== NME1-2 Nucleoside diphosphate kinase A 2, Bos taurus ==

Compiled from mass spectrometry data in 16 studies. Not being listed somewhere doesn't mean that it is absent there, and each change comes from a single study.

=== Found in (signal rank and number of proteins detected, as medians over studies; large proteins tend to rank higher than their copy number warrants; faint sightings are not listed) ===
granulosa cells  no. 27 of 4100 (1 study)
anterior pituitary  no. 190 of 3800 (1 study)
kidney  no. 410 of 5200 (1 study)
corpus luteum  no. 320 of 1700 (1 study)
blood serum  no. 170 of 400 (1 study)
sperm  no. 430 of 1700 (3 studies, 350 to 1700)
myoblasts  no. 870 of 4800 (1 study)
soft palate epithelial cells (Bos taurus with Foot-and-mouth disease virus)  no. 620 of 2400 (1 study)
testis  no. 920 of 4400 (1 study)
rumen epithelium  no. 820 of 3000 (1 study)
cottage cheese (microbial community with Bos taurus)  no. 460 of 700 (1 study)
cumulus cells  no. 1000 of 2100 (1 study)

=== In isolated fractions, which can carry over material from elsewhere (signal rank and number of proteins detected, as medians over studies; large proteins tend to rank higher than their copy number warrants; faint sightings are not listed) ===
rod outer segments, membranes  no. 290 of 2900 (1 study)
seminal plasma, extracellular vesicles  no. 260 of 1800 (1 study)
lens cortex, soluble fraction  no. 160 of 710 (1 study)